== Hemoglobin alpha, adult chain 3 (Hba-a1), Rattus norvegicus [A0A0A0MP82] ==

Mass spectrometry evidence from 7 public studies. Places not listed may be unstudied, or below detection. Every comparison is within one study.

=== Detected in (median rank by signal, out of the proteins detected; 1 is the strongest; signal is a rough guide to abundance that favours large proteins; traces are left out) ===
* lung: rank 2 of 5100 (1 study)
* cerebellum molecular layer: rank 3 of 5100 (1 study)
* blood: rank 3 of 1400 (1 study)
* cerebellar white matter: rank 7 of 4900 (1 study)
* kidney: rank 7 of 3800 (2 studies, 2 to 12)
* skeletal muscle: rank 94 of 3400 (1 study)
* neurointermediate lobe of pituitary: rank 4400 of 7000 (1 study)

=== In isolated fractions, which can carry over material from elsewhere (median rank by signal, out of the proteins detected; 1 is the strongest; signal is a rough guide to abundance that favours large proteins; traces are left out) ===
* spleen, extracellular matrix extract: rank 1 of 480 (1 study)
* liver, microsomes: rank 260 of 5400 (1 study)

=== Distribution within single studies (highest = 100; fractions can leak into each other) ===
* lung 100, kidney 6, skeletal muscle 1, testis 1
* liver 100, kidney 74, brain 56, testis 33

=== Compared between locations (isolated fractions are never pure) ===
* lung vs kidney [Rattus norvegicus]: 15× higher (n=4)
* leg muscle vs kidney [Rattus norvegicus]: 4.1× lower (n=4)
* testis vs kidney [Rattus norvegicus]: 19× lower (n=4)
* testis vs liver [Rattus norvegicus]: 3× lower (n=3)